Title: APOE – Apolipoprotein E, Macaca fascicularis

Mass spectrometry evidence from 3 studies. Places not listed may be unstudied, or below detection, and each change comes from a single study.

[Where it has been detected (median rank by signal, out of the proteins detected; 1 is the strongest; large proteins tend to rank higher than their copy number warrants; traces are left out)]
  liver [no. 250 of 4300 (1 study)]
  cerebral cortex [no. 490 of 5300 (1 study)]
  spinal cord [no. 630 of 5200 (1 study)]

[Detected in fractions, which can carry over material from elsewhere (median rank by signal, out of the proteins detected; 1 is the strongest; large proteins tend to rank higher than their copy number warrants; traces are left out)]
  cerebral cortex, synaptosomes [no. 2300 of 7900 (1 study)]